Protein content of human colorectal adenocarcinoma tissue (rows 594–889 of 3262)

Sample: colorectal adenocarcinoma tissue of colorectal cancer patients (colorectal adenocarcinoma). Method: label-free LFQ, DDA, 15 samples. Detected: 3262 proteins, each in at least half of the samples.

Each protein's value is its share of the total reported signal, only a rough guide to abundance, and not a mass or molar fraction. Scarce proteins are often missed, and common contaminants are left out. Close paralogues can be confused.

Rank	Gene	Protein	Share (ppm)	Detected in
594	GLO1	Lactoylglutathione lyase	220	15/15
595	MACROH2A1	Core histone macro-H2A.1	220	15/15
596	ATP5PO	ATP synthase peripheral stalk subunit OSCP, mitochondrial	220	15/15
597	LCN2	Neutrophil gelatinase-associated lipocalin	220	15/15
598	DECR1	2,4-dienoyl-CoA reductase [(3E)-enoyl-CoA-producing], mitochondrial	220	15/15
599	RPS11	Small ribosomal subunit protein uS17	220	15/15
600	APEX1	DNA repair nuclease/redox regulator APEX1	220	15/15
601	VAT1	Synaptic vesicle membrane protein VAT-1 homolog	220	15/15
602	RARS1	Arginine--tRNA ligase, cytoplasmic	220	15/15
603	TARS1	Threonine--tRNA ligase 1, cytoplasmic	220	15/15
604	ARCN1	Coatomer subunit delta	220	15/15
605	LSP1	Lymphocyte-specific protein 1	220	15/15
606	PAFAH1B2	Platelet-activating factor acetylhydrolase IB subunit alpha2	220	15/15
607	RAB7A	Ras-related protein Rab-7a	210	15/15
608	PDLIM5	PDZ and LIM domain protein 5	210	15/15
609	SH3BGRL3	SH3 domain-binding glutamic acid-rich-like protein 3	210	15/15
610	KHSRP	Far upstream element-binding protein 2	210	15/15
611	CRYZ	Quinone oxidoreductase	210	14/15
612	ERO1A	ERO1-like protein alpha	210	15/15
613	SEPTIN11	Septin-11	210	15/15
614	AK1	Adenylate kinase isoenzyme 1	210	15/15
615	FABP5	Fatty acid-binding protein 5	210	15/15
616	SORBS1	Sorbin and SH3 domain-containing protein 1	210	14/15
617	RPS9	Small ribosomal subunit protein uS4	210	15/15
618	UBE2N	Ubiquitin-conjugating enzyme E2 N	210	15/15
619	NUDT21	Cleavage and polyadenylation specificity factor subunit 5	210	15/15
620	SHMT2	Serine hydroxymethyltransferase, mitochondrial	210	14/15
621	FBP1	Fructose-1,6-bisphosphatase 1	210	15/15
622	ABHD14B	Putative protein-lysine deacylase ABHD14B	210	15/15
623	ATP6V1B2	V-type proton ATPase subunit B, brain isoform	210	15/15
624	SEC23A	Protein transport protein Sec23A	210	15/15
625	VTN	Vitronectin	210	15/15
626	GSS	Glutathione synthetase	210	15/15
627	DDAH1	N(G),N(G)-dimethylarginine dimethylaminohydrolase 1	210	15/15
628	SH3BGRL	Adapter SH3BGRL	210	15/15
629	CAVIN1	Caveolae-associated protein 1	210	15/15
630	ATL3	Atlastin-3	200	15/15
631	OLFM4	Olfactomedin-4	200	13/15
632	IMPDH2	Inosine-5'-monophosphate dehydrogenase 2	200	15/15
633	ALDH18A1	Delta-1-pyrroline-5-carboxylate synthase	200	15/15
634	IARS1	Isoleucine--tRNA ligase, cytoplasmic	200	15/15
635	ARL8B	ADP-ribosylation factor-like protein 8B	200	15/15
636	ITIH4	Inter-alpha-trypsin inhibitor heavy chain H4	200	15/15
637	RBBP4	Histone-binding protein RBBP4	200	15/15
638	ILK	Scaffold protein ILK	200	15/15
639	ACTA2	Actin, aortic smooth muscle	200	14/15
640	SNRPD1	Small nuclear ribonucleoprotein Sm D1	200	15/15
641	KARS1	Lysine--tRNA ligase	200	15/15
642	IQGAP2	Ras GTPase-activating-like protein IQGAP2	200	15/15
643	PSMA5	Proteasome subunit alpha type-5	200	15/15
644	FHL2	Four and a half LIM domains protein 2	200	15/15
645	HDGF	Hepatoma-derived growth factor	200	15/15
646	PTPN6	Tyrosine-protein phosphatase non-receptor type 6	200	14/15
647	POF1B	Protein POF1B	200	14/15
648	ALDH7A1	Alpha-aminoadipic semialdehyde dehydrogenase	200	15/15
649	NIBAN2	Protein Niban 2	200	15/15
650	CAD	Multifunctional protein CAD	190	15/15
651	CTSC	Dipeptidyl peptidase 1	190	15/15
652	PSMC5	26S proteasome regulatory subunit 8	190	15/15
653	ATP1B1	Sodium/potassium-transporting ATPase subunit beta-1	190	15/15
654	GPD2	Glycerol-3-phosphate dehydrogenase, mitochondrial	190	14/15
655	LAMB2	Laminin subunit beta-2	190	14/15
656	SLC12A2	Solute carrier family 12 member 2	190	15/15
657	ANXA11	Annexin A11	190	15/15
658	COPE	Coatomer subunit epsilon	190	15/15
659	BANF1	Barrier-to-autointegration factor	190	15/15
660	RPS19	Small ribosomal subunit protein eS19	190	15/15
661	ATP5F1D	ATP synthase F(1) complex subunit delta, mitochondrial	190	15/15
662	EIF3B	Eukaryotic translation initiation factor 3 subunit B	190	15/15
663	DNPEP	Aspartyl aminopeptidase	190	15/15
664	RPS14	Small ribosomal subunit protein uS11	190	15/15
665	RPL12	Large ribosomal subunit protein uL11	190	15/15
666	EIF4H	Eukaryotic translation initiation factor 4H	190	15/15
667	PGLS	6-phosphogluconolactonase	190	15/15
668	PFKP	ATP-dependent 6-phosphofructokinase, platelet type	190	15/15
669	RPS2	Small ribosomal subunit protein uS5	190	15/15
670	RPL3	Large ribosomal subunit protein uL3	190	15/15
671	MZB1	Marginal zone B- and B1-cell-specific protein	190	11/15
672	EHD1	EH domain-containing protein 1	190	15/15
673	ST1A5	Sulfotransferase	190	15/15
674	CRYAB	Alpha-crystallin B chain	190	15/15
675	AP2B1	AP-2 complex subunit beta	190	15/15
676	DDB1	DNA damage-binding protein 1	190	15/15
677	ALDH9A1	4-trimethylaminobutyraldehyde dehydrogenase	190	15/15
678	PPA2	Inorganic pyrophosphatase 2, mitochondrial	190	15/15
679	SLC25A24	Mitochondrial adenyl nucleotide antiporter SLC25A24	190	15/15
680	USP14	Ubiquitin carboxyl-terminal hydrolase 14	180	15/15
681	HRG	Histidine-rich glycoprotein	180	15/15
682	SRSF1	Serine/arginine-rich splicing factor 1	180	15/15
683	MCM4	DNA replication licensing factor MCM4	180	14/15
684	CUTA	Protein CutA	180	15/15
685	RPS27A	Ubiquitin-ribosomal protein eS31 fusion protein	180	15/15
686	PSMB8	Proteasome subunit beta type-8	180	15/15
687	IARS2	Isoleucine--tRNA ligase, mitochondrial	180	15/15
688	TNC	Tenascin	180	13/15
689	SYNPO2	Synaptopodin-2	180	14/15
690	EIF3E	Eukaryotic translation initiation factor 3 subunit E	180	15/15
691	ITGB4	Integrin beta-4	180	15/15
692	DCTN1	Dynactin subunit 1	180	15/15
693	DDT/DDTL	D-dopachrome decarboxylase	180	15/15
694	RPL15	Large ribosomal subunit protein eL15	180	15/15
695	COX5B	Cytochrome c oxidase subunit 5B, mitochondrial	180	15/15
696	CYC1	Cytochrome c1, heme protein, mitochondrial	180	15/15
697	TRAP1	Heat shock protein 75 kDa, mitochondrial	180	15/15
698	CLU	Clusterin	180	15/15
699	DBI	Acyl-CoA-binding protein	180	15/15
700	FKBP4	Peptidyl-prolyl cis-trans isomerase FKBP4	180	15/15
701	PCK2	Phosphoenolpyruvate carboxykinase [GTP], mitochondrial	180	14/15
702	PDXDC1	Pyridoxal-dependent decarboxylase domain-containing protein 1	180	14/15
703	PKP2	Plakophilin-2	180	14/15
704	OLA1	Obg-like ATPase 1	180	15/15
705	ARPC4	Actin-related protein 2/3 complex subunit 4	180	15/15
706	PSMC6	26S proteasome regulatory subunit 10B	180	15/15
707	PTGES3	Prostaglandin E synthase 3	180	15/15
708	SF3B3	Splicing factor 3B subunit 3	180	15/15
709	UBE2I	SUMO-conjugating enzyme UBC9	180	15/15
710	CORO1B	Coronin-1B	180	15/15
711	DDX5	Probable ATP-dependent RNA helicase DDX5	180	15/15
712	HEL-S-95n	Sorbitol dehydrogenase	180	15/15
713	RAD23B	UV excision repair protein RAD23 homolog B	180	15/15
714	NSF	Vesicle-fusing ATPase	180	15/15
715	SUB1	Activated RNA polymerase II transcriptional coactivator p15	180	15/15
716	AP2A1	AP-2 complex subunit alpha-1	180	15/15
717	SUCLG1	Succinate--CoA ligase [ADP/GDP-forming] subunit alpha, mitochondrial	170	15/15
718	LYPLA1	Acyl-protein thioesterase 1	170	15/15
719	PSMD13	26S proteasome non-ATPase regulatory subunit 13	170	15/15
720	IMMT	MICOS complex subunit MIC60	170	15/15
721	S100P	Protein S100-P	170	15/15
722	RBBP7	Histone-binding protein RBBP7	170	15/15
723	HNRNPUL1	Heterogeneous nuclear ribonucleoprotein U-like protein 1	170	15/15
724	APEH	Acylamino-acid-releasing enzyme	170	15/15
725	HNRNPAB	Heterogeneous nuclear ribonucleoprotein A/B	170	15/15
726	ATP5F1C	ATP synthase F(1) complex subunit gamma, mitochondrial	170	15/15
727	B7Z539	cDNA FLJ56954, highly similar to Inter-alpha-trypsin inhibitor heavy chain H1	170	15/15
728	TMOD3	Tropomodulin-3	170	15/15
729	SUCLG2	Succinate--CoA ligase [GDP-forming] subunit beta, mitochondrial	170	15/15
730	ERAP1	Endoplasmic reticulum aminopeptidase 1	170	15/15
731	DYNLL1	Dynein light chain 1, cytoplasmic	170	15/15
732	U2AF2	Splicing factor U2AF 65 kDa subunit	170	15/15
733	USP7	Ubiquitin carboxyl-terminal hydrolase 7	170	15/15
734	STOML2	Stomatin-like protein 2, mitochondrial	170	15/15
735	TRIM25	E3 ubiquitin/ISG15 ligase TRIM25	170	15/15
736	PSMD11	26S proteasome non-ATPase regulatory subunit 11	170	15/15
737	DKFZp686C11235	Uncharacterized protein DKFZp686C11235	170	15/15
738	GGH	Gamma-glutamyl hydrolase	170	15/15
739	STAT3	Signal transducer and activator of transcription 3	170	15/15
740	TNPO1	Transportin-1	170	15/15
741	GLG1	Golgi apparatus protein 1	170	15/15
742	SCP2	Sterol carrier protein 2	170	15/15
743	PRPF19	Pre-mRNA-processing factor 19	170	15/15
744	TARDBP	TAR DNA-binding protein 43	170	15/15
745	API5	Apoptosis inhibitor 5	170	15/15
746	GSPT1/GSPT2	Eukaryotic peptide chain release factor GTP-binding subunit ERF3A	170	15/15
747	DLAT	Dihydrolipoyllysine-residue acetyltransferase component of pyruvate dehydrogenase complex, mitochondrial	170	15/15
748	CDH1	Cadherin-1	170	14/15
749	VDAC3	Non-selective voltage-gated ion channel VDAC3	170	15/15
750	EPCAM	Epithelial cell adhesion molecule	170	15/15
751	B4DLN1	Mitochondrial dicarboxylate carrier	170	15/15
752	RPL30	Large ribosomal subunit protein eL30	160	15/15
753	TWF2	Twinfilin-2	160	15/15
754	SERPINB5	Serpin B5	160	13/15
755	KCTD12	BTB/POZ domain-containing protein KCTD12	160	15/15
756	SERPINF1	Pigment epithelium-derived factor	160	15/15
757	PUM3	Pumilio homolog 3	160	13/15
758	SLC4A1	Band 3 anion transport protein	160	15/15
759	Q5D1D5	Guanylate binding protein 1	160	15/15
760	PSMB10	Proteasome subunit beta type-10	160	14/15
761	KNG1	Kininogen-1	160	15/15
762	ISOC2	Isochorismatase domain-containing protein 2	160	15/15
763	PCMT1	Protein-L-isoaspartate(D-aspartate) O-methyltransferase	160	15/15
764	GALE	UDP-glucose 4-epimerase	160	15/15
765	LIMA1	LIM domain and actin-binding protein 1	160	14/15
766	NARS1	Asparagine--tRNA ligase, cytoplasmic	160	15/15
767	GRHPR	Glyoxylate reductase/hydroxypyruvate reductase	160	15/15
768	ENO2	Gamma-enolase	160	14/15
769	TPR	Nucleoprotein TPR	160	15/15
770	SUCLA2	Succinyl-CoA ligase subunit beta	160	15/15
771	EIF4A3	Eukaryotic initiation factor 4A-III	160	15/15
772	LARS1	Leucine--tRNA ligase, cytoplasmic	160	15/15
773	ARF4	ADP-ribosylation factor 4	160	15/15
774	CDC37	Hsp90 co-chaperone Cdc37	160	15/15
775	RPL5	Large ribosomal subunit protein uL18	160	15/15
776	PSMA3	Proteasome subunit alpha type-3	160	15/15
777	PHPT1	14 kDa phosphohistidine phosphatase	160	15/15
778	CLCA1	Calcium-activated chloride channel regulator 1	160	12/15
779	OTUB1	Ubiquitin thioesterase OTUB1	160	15/15
780	LAMA5	Laminin subunit alpha-5	160	15/15
781	AIFM1	Apoptosis-inducing factor 1, mitochondrial	160	15/15
782	MYO1D	Unconventional myosin-Id	150	15/15
783	PARVA	Alpha-parvin	150	15/15
784	FARSA	Phenylalanine--tRNA ligase alpha subunit	150	15/15
785	TSN	Translin	150	15/15
786	USO1	General vesicular transport factor p115	150	15/15
787	EFHD2	EF-hand domain-containing protein D2	150	15/15
788	SERBP1	SERPINE1 mRNA-binding protein 1	150	15/15
789	RNASE3	Eosinophil cationic protein	150	15/15
790	CES2	Cocaine esterase	150	14/15
791	VASP	Vasodilator-stimulated phosphoprotein	150	15/15
792	SPR	Sepiapterin reductase	150	15/15
793	PCNA	Proliferating cell nuclear antigen	150	15/15
794	IGHV1-3	Immunoglobulin heavy variable 1-3	150	11/15
795	DNM1L	Dynamin-1-like protein	150	15/15
796	PSMC3	26S proteasome regulatory subunit 6A	150	15/15
797	GSTK1	Glutathione S-transferase kappa 1	150	15/15
798	EIF2S3/EIF2S3B	Eukaryotic translation initiation factor 2 subunit 3	150	15/15
799	IPO7	Importin-7	150	15/15
800	RPS8	Small ribosomal subunit protein eS8	150	15/15
801	A8K6Q8	Transferrin receptor protein 1	150	15/15
802	RPS21	Small ribosomal subunit protein eS21	150	15/15
803	COPZ1	Coatomer subunit zeta-1	150	15/15
804	TMPO	Lamina-associated polypeptide 2, isoform alpha	150	15/15
805	KTN1	Kinectin	150	15/15
806	RPL9	Large ribosomal subunit protein uL6	150	15/15
807	ALDOC	Fructose-bisphosphate aldolase C	150	15/15
808	RTRAF	RNA transcription, translation and transport factor protein	150	15/15
809	HSPB6	Heat shock protein beta-6	150	15/15
810	ABCE1	ATP-binding cassette sub-family E member 1	150	15/15
811	RPL8	Large ribosomal subunit protein uL2	150	15/15
812	LASP1	LIM and SH3 domain protein 1	150	15/15
813	CBX3	Chromobox protein homolog 3	150	15/15
814	GLOD4	Glyoxalase domain-containing protein 4	140	15/15
815	FXR1	RNA-binding protein FXR1	140	15/15
816	RPS15A	Small ribosomal subunit protein uS8	140	15/15
817	NDUFV1	NADH dehydrogenase [ubiquinone] flavoprotein 1, mitochondrial	140	15/15
818	PSMA6	Proteasome subunit alpha type-6	140	15/15
819	AP2A2	AP-2 complex subunit alpha-2	140	15/15
820	EPB41L2	Band 4.1-like protein 2	140	15/15
821	ADD1	Alpha-adducin	140	15/15
822	CORO7	Coronin-7	140	15/15
823	EIF4B	Eukaryotic translation initiation factor 4B	140	15/15
824	KRAS	GTPase KRas	140	15/15
825	SEC13	Protein SEC13 homolog	140	15/15
826	PRG2	Bone marrow proteoglycan	140	15/15
827	AZGP1	Zinc-alpha-2-glycoprotein	140	15/15
828	RAB10	Ras-related protein Rab-10	140	15/15
829	PICALM	Phosphatidylinositol-binding clathrin assembly protein	140	15/15
830	CRIP2	Cysteine-rich protein 2	140	15/15
831	PEPD	Xaa-Pro dipeptidase	140	15/15
832	SCARB2	Lysosome membrane protein 2	140	15/15
833	APMAP	Adipocyte plasma membrane-associated protein	140	15/15
834	UBE2L3	Ubiquitin-conjugating enzyme E2 L3	140	14/15
835	FSCN1	Fascin	140	15/15
836	PSMB3	Proteasome subunit beta type-3	140	15/15
837	CMBL	Carboxymethylenebutenolidase homolog	140	14/15
838	SKP1	S-phase kinase-associated protein 1	140	15/15
839	ECI1	Enoyl-CoA delta isomerase 1, mitochondrial	140	15/15
840	EIF3L	Eukaryotic translation initiation factor 3 subunit L	140	15/15
841	VWA1	von Willebrand factor A domain-containing protein 1	140	15/15
842	RAB6A	Ras-related protein Rab-6A	140	15/15
843	H3-7	Histone H3-7	140	14/15
844	HBG1	Hemoglobin subunit gamma-1	140	14/15
845	DCTN2	Dynactin subunit 2	140	15/15
846	RAC1/RAC3	Ras-related C3 botulinum toxin substrate 1	130	15/15
847	HNRNPA0	Heterogeneous nuclear ribonucleoprotein A0	130	15/15
848	SRI	Sorcin	130	15/15
849	IGHA2	Immunoglobulin heavy constant alpha 2 (A2m marker)	130	15/15
850	TES	Testin	130	15/15
851	TMED10	Transmembrane emp24 domain-containing protein 10	130	15/15
852	PSMC2	26S proteasome regulatory subunit 7	130	15/15
853	NDUFA9	NADH dehydrogenase [ubiquinone] 1 alpha subcomplex subunit 9, mitochondrial	130	15/15
854	ACADS	Short-chain specific acyl-CoA dehydrogenase, mitochondrial	130	13/15
855	LRRC47	Leucine-rich repeat-containing protein 47	130	15/15
856	EIF3C/EIF3CL	Eukaryotic translation initiation factor 3 subunit C	130	15/15
857	UFM1	Ubiquitin-fold modifier 1	130	15/15
858	STRAP	Serine-threonine kinase receptor-associated protein	130	15/15
859	COX4I1	Cytochrome c oxidase subunit 4 isoform 1, mitochondrial	130	15/15
860	HSD17B12	Very-long-chain 3-oxoacyl-CoA reductase	130	15/15
861	RCN1	Reticulocalbin-1	130	15/15
862	DNAJA2	DnaJ homolog subfamily A member 2	130	15/15
863	ACAT2	Acetyl-CoA acetyltransferase, cytosolic	130	15/15
864	CTTN	Src substrate cortactin	130	15/15
865	THBS1	Thrombospondin-1	130	15/15
866	C4BPA	C4b-binding protein alpha chain	130	15/15
867	TOMM40	Mitochondrial import receptor subunit TOM40 homolog	130	15/15
868	PYGL	Glycogen phosphorylase, liver form	130	15/15
869	MPRIP	Myosin phosphatase Rho-interacting protein	130	10/15
870	C9	Complement component C9	130	15/15
871	POR	NADPH--cytochrome P450 reductase	130	15/15
872	RUVBL1	RuvB-like 1	130	15/15
873	RAB2A	Ras-related protein Rab-2A	130	15/15
874	MTAP	S-methyl-5'-thioadenosine phosphorylase	130	15/15
875	RPL11	Large ribosomal subunit protein uL5	130	15/15
876	NIPSNAP1	Protein NipSnap homolog 1	130	15/15
877	ITGA6	Integrin alpha-6	130	14/15
878	MOGS	Mannosyl-oligosaccharide glucosidase	130	15/15
879	TUBB3	Tubulin beta-3 chain	130	14/15
880	SURF4	Surfeit locus protein 4	130	15/15
881	RCC2	Protein RCC2	130	15/15
882	SEC23B	Protein transport protein Sec23B	130	14/15
883	UBE2V1	Ubiquitin-conjugating enzyme E2 variant 1	130	15/15
884	TOMM70	Mitochondrial import receptor subunit TOM70	130	15/15
885	EIF3F	Eukaryotic translation initiation factor 3 subunit F	130	15/15
886	EPHX1	Epoxide hydrolase 1	130	15/15
887	ACSL5	Long-chain-fatty-acid--CoA ligase 5	130	15/15
888	EIF2S1	Eukaryotic translation initiation factor 2 subunit 1	130	15/15
889	CPNE1	Copine-1	130	15/15